**Proteins co-immunoprecipitated with human Z alpha-1 antitrypsin from livers of PiZ transgenic mice versus wild-type mice**

PiZ mice carry the human Z variant of alpha-1 antitrypsin, a secreted serpin that misfolds and polymerizes in the hepatocyte endoplasmic reticulum. This misfolding causes liver injury in alpha-1 antitrypsin deficiency. Liver lysates from young male PiZ mice and wild-type mice were immunoprecipitated with an antibody against human alpha-1 antitrypsin. Wild-type livers lack the human protein, so their precipitates show what binds the antibody and beads in its absence.

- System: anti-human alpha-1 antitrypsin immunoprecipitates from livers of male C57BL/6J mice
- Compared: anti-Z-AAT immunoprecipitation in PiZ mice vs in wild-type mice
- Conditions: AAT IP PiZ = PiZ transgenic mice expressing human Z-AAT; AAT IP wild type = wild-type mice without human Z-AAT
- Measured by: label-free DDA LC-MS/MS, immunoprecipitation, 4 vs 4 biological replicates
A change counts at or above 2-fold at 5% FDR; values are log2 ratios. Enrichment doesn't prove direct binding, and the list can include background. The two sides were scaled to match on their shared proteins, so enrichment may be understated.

Of 372 proteins compared, 86 were enriched.

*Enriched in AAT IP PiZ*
- Mug2 (Murinoglobulin-2) — +8.9, 4/4 agree
- Serpinc1 (Antithrombin-III) — +7.5, 4/4 agree
- Serping1 (Plasma protease C1 inhibitor) — +5.4, 4/4 agree
- Hspa5 (Endoplasmic reticulum chaperone BiP) — +5.3, 4/4 agree
- Vcp (Transitional endoplasmic reticulum ATPase) — +5.2, 4/4 agree
- Ces3a (Carboxylesterase 3A) — +4.9, 4/4 agree
- Mia2 (Melanoma inhibitory activity protein 2) — +4.5, 4/4 agree
- Pdia6 (Protein disulfide-isomerase A6) — +4.4, 4/4 agree
- Apoe (Apolipoprotein E) — +4.3, 4/4 agree
- Fgg (Fibrinogen gamma chain) — +3.9, 4/4 agree
- C4b (Complement C4-B) — +3.9, 4/4 agree
- Ndufa4 (Cytochrome c oxidase subunit NDUFA4) — +3.6, 4/4 agree
- Pdia3 (Protein disulfide-isomerase A3) — +3.5, 4/4 agree
- Uba52/Rps27a/Ubb/… (Ubiquitin-ribosomal protein eL40 fusion protein) — +3.3, 4/4 agree
- Fga (Fibrinogen alpha chain) — +3.1, 4/4 agree
- C3 (Complement C3) — +2.8, 4/4 agree
- Plg (Plasminogen) — +2.8, 4/4 agree
- Serpina3k (Serine protease inhibitor A3K) — +2.7, 4/4 agree
- Serpina1a (Alpha-1-antitrypsin 1-1) — +2.7, 3/3 agree
- Pzp (Pregnancy zone protein) — +2.7, 4/4 agree
- Bdh1 (D-beta-hydroxybutyrate dehydrogenase, mitochondrial) — +2.6, 4/4 agree
- Slc25a5 (ADP/ATP translocase 2) — +2.6, 4/4 agree
- Slc27a2 (Long-chain fatty acid transport protein 2) — +2.4, 4/4 agree
- Tuba1b/Tuba1c/Tuba1a/… (Tubulin alpha-1B chain) — +2.3, 4/4 agree
- H6pd (GDH/6PGL endoplasmic bifunctional protein) — +2.3, 4/4 agree
- Mia3 (Transport and Golgi organization protein 1 homolog) — +2.3, 4/4 agree
- Igkv9-124 (Immunoglobulin kappa chain variable 9-124) — +2.2, 2/2 agree
- Prdx4 (Peroxiredoxin-4) — +2.2, 4/4 agree
- Tubb4b (Tubulin beta-4B chain) — +2.2, 4/4 agree
- Tubb5 (Tubulin beta-5 chain) — +2.0, 4/4 agree
- Alb (Albumin) — +2.0, 4/4 agree
- Tmt1b (Thiol S-methyltransferase TMT1B) — +2.0, 4/4 agree
- Tufm (Elongation factor Tu, mitochondrial) — +1.9, 4/4 agree
- P4hb (Protein disulfide-isomerase) — +1.9, 4/4 agree
- P01638 (Ig kappa chain V-V region L6) — +1.9, 4/4 agree
- Psmc4 (26S proteasome regulatory subunit 6B) — +1.9, 4/4 agree
- Ighv1-61 (Ig heavy chain V region 3) — +1.9, 2/2 agree
- Gapdh (Glyceraldehyde-3-phosphate dehydrogenase) — +1.7, 4/4 agree
- Ighv5-12 (Ig heavy chain V region 5-84) — +1.7, 4/4 agree
- Erp44 (Endoplasmic reticulum resident protein 44) — +1.6, 4/4 agree
- Nat8f2/Nat8f1/Nat8/… (N-acetyltransferase family 8 member 2) — +1.6, 4/4 agree
- Cutc (Copper homeostasis protein cutC homolog) — +1.6, 4/4 agree
- Cyp2c29 (Cytochrome P450 2C29) — +1.6, 4/4 agree
- Igkc (Immunoglobulin kappa constant) — +1.5, 4/4 agree
- Gstz1 (Maleylacetoacetate isomerase) — +1.4, 4/4 agree
- Slc25a22 (Mitochondrial glutamate carrier 1) — +1.4, 4/4 agree
- Acsl5 (Long-chain-fatty-acid--CoA ligase 5) — +1.4, 4/4 agree
- Hsp90ab1 (Heat shock protein HSP 90-beta) — +1.3, 4/4 agree
- Ugt2b17 (UDP-glucuronosyltransferase 2B17) — +1.3, 4/4 agree
- Lsp1 (Lymphocyte-specific protein 1) — +1.3, 2/2 agree
- Trim21 (E3 ubiquitin-protein ligase TRIM21) — +1.3, 4/4 agree
- Mtarc1 (Mitochondrial amidoxime-reducing component 1) — +1.2, 4/4 agree
- Tecr (Very-long-chain enoyl-CoA reductase) — +1.2, 3/3 agree
- Psmd12 (26S proteasome non-ATPase regulatory subunit 12) — +1.2, 4/4 agree
- Vdac2 (Non-selective voltage-gated ion channel VDAC2) — +1.2, 2/2 agree
- Ugt1a1/Ugt1a9/Ugt1a7/… (UDP-glucuronosyltransferase 1A1) — +1.2, 4/4 agree
- Cyp2c50 (Cytochrome P450 2C50) — +1.1, 4/4 agree
- Psmc6 (26S proteasome regulatory subunit 10B) — +1.1, 4/4 agree
- Sult1a1 (Sulfotransferase 1A1) — +1.1, 3/3 agree
- Adh1 (Alcohol dehydrogenase 1) — +1.0, 4/4 agree

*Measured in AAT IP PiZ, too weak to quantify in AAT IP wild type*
- Lrp1 (Prolow-density lipoprotein receptor-related protein 1) — 4/4 replicates
- Clu (Clusterin) — 4/4 replicates
- Pdia4 (Protein disulfide-isomerase A4) — 4/4 replicates
- Nploc4 (Nuclear protein localization protein 4 homolog) — 4/4 replicates
- Ufd1 (Ubiquitin recognition factor in ER-associated degradation protein 1) — 4/4 replicates
- Ahsg (Alpha-2-HS-glycoprotein) — 4/4 replicates
- Entpd5 (Ectonucleoside triphosphate diphosphohydrolase 5) — 4/4 replicates
- Fbxo6 (F-box only protein 6) — 4/4 replicates
- Aifm1 (Apoptosis-inducing factor 1, mitochondrial) — 4/4 replicates
- C5 (Complement C5) — 4/4 replicates
- Serpina3m (Serine protease inhibitor A3M) — 4/4 replicates
- H2-K1 (H-2 class I histocompatibility antigen, K-B alpha chain) — 4/4 replicates
- Txndc5 (Thioredoxin domain-containing protein 5) — 4/4 replicates
- Serpina3n (Serine protease inhibitor A3N) — 4/4 replicates
- Rarres2 (Retinoic acid receptor responder protein 2) — 4/4 replicates
- C4bpa (C4b-binding protein) — 4/4 replicates
- Atp5mk (ATP synthase F(0) complex subunit k, mitochondrial) — 4/4 replicates
- Azgp1 (Zinc-alpha-2-glycoprotein) — 4/4 replicates
- Psmd1 (26S proteasome non-ATPase regulatory subunit 1) — 4/4 replicates
- Hsph1 (Heat shock protein 105 kDa) — 4/4 replicates
- Faf2 (FAS-associated factor 2) — 4/4 replicates
- Tuba4a (Tubulin alpha-4A chain) — 4/4 replicates
- Rnase4 (Ribonuclease 4) — 4/4 replicates
- Pon1 (Serum paraoxonase/arylesterase 1) — 4/4 replicates
- Apcs (Serum amyloid P-component) — 4/4 replicates
- Psmd13 (26S proteasome non-ATPase regulatory subunit 13) — 4/4 replicates

Many of the enriched proteins are ER folding and quality-control factors, such as BiP (HSPA5) and the disulfide isomerases PDIA6, PDIA3 and PDIA4, together with the ER-associated degradation machinery VCP, UFD1 and NPLOC4. This fits the mutant protein being retained in the ER and pulled out toward the cytosol for degradation. A large group of plasma proteins is also enriched, including antithrombin, C1 inhibitor, murinoglobulin, fibrinogen and complement, which may be other secretory cargo passing through the ER or blood carried over from the tissue.